# Mus musculus Ssr2, Translocon-associated protein subunit beta [Q9CPW5]

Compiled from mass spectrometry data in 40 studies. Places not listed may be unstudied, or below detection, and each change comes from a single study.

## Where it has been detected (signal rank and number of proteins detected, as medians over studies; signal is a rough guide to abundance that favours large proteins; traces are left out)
• pancreas  rank 280 of 960 (3 studies, 75 to 670)
• IMG microglial cells  rank 1200 of 7700 (2 studies, 680 to 1800)
• N9 microglia  rank 1400 of 6300 (1 study)
• submandibular gland  rank 1100 of 3900 (1 study)
• immortalized bone marrow-derived macrophages  rank 1000 of 3200 (2 studies, 840 to 1200)
• sublingual gland  rank 1200 of 3900 (1 study)
• lens  rank 1300 of 3200 (1 study)
• NSC-34 cells  rank 2000 of 6300 (1 study)
• small intestine epithelium  rank 1800 of 4900 (1 study)
• cortical astrocytes  rank 2100 of 6500 (1 study)
• ovary  rank 2600 of 7900 (1 study)
• gastric epithelial cells  rank 2100 of 4400 (1 study)
• primary neurons  rank 3400 of 9200 (1 study)
• colon  rank 3500 of 8700 (2 studies, 2400 to 4600)
• cancer-associated fibroblasts  rank 2900 of 5500 (1 study)
• spinal cord macrophages  rank 3600 of 8400 (1 study)
• epididymal white adipose tissue  rank 2700 of 4400 (1 study)
• kidney  rank 3300 of 6700 (3 studies, 2700 to 3800)
• NIH-3T3 cells  rank 3400 of 6800 (1 study)
• Th17 cells  rank 3300 of 6000 (1 study)
• bone marrow-derived macrophages  rank 3700 of 6200 (3 studies, 1200 to 4900)
• cytotoxic T cells  rank 3900 of 6100 (2 studies, 3700 to 4000)
• striatum  rank 4600 of 8300 (2 studies, 4100 to 5100)
• microglia  rank 4400 of 7400 (1 study)
• lymph node T cells  rank 4500 of 7000 (1 study)
• cortical neurons  rank 4700 of 6900 (1 study)
• brain  rank 6600 of 9900 (1 study)

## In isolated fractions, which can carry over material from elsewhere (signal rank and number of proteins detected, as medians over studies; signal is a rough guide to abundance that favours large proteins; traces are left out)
• prostate dorsolateral lobe, extracellular matrix  rank 330 of 1200 (1 study)
• GT1-7 cells, mitochondria  rank 640 of 3400 (1 study)

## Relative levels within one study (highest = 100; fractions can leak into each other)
• liver 100, kidney 28, brain 15
• liver 100, kidney 33, brain 22
• paw skin 100, dorsal root ganglion 77, dorsal spinal cord 31

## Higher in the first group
• LPS and IL-4 (24 h) vs naive [CD19+ B cells sorted from lymph nodes of adult C57BL/6 mice]: 2.1× (n=3)
• anti-CD40 (40 h) vs naive [B cells purified from lymph nodes of adult C57BL/6 mice]: 6.3× (n=3)
• anti-CD40 + IL-4 (40 h) vs naive [B cells purified from lymph nodes of adult C57BL/6 mice]: 9.8× (n=3)
• anti-IgM (40 h) vs naive [B cells purified from lymph nodes of adult C57BL/6 mice]: 7.3× (n=3)
• anti-IgM + anti-CD40 (40 h) vs naive [B cells purified from lymph nodes of adult C57BL/6 mice]: 5.9× (n=3); this study has 2 more such comparisons
• CD3/CD28 activation for 48 h vs non-stimulated, empty vector [primary CD4+ T cells from mice transduced with an empty vector]: 1.7× (n=4)
• CYLD-deficient vs wild-type, day 3 of reprogramming [mouse embryonic fibroblasts and early iPSC colonies during reprogramming with Yamanaka factors]: 2.7× (n=3)
• CYLD-deficient vs wild-type, day 4 of reprogramming [mouse embryonic fibroblasts and early iPSC colonies during reprogramming with Yamanaka factors]: 1.6× (n=3)
• K6W-Ub transgenic vs wild type, at postnatal day 1 [whole lenses of postnatal day 1 C57BL/6J mice]: 1.3× (n=3)
• spared nerve injury vs sham surgery, 14 days after [sciatic nerve of 4-week-old male mice]: 1.5× (n=6)

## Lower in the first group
• day 3 vs day 0 of reprogramming, wild-type [mouse embryonic fibroblasts and early iPSC colonies during reprogramming with Yamanaka factors]: 3.2× (n=3)
• postnatal day 30 vs postnatal day 1, wild type [whole lenses of postnatal day 30 C57BL/6J mice vs whole lenses of postnatal day 1 C57BL/6J mice]: 1.7× (n=3)

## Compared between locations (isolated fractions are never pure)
• dorsal spinal cord vs dorsal root ganglia [Mus musculus]: 2.4× lower (n=6)
• kidney vs brain [Mus musculus]: 1.5× higher (n=2)
• liver vs brain [Mus musculus]: 6.5× higher (n=2)
• liver vs brain [Mus musculus]: 4.6× higher (n=2)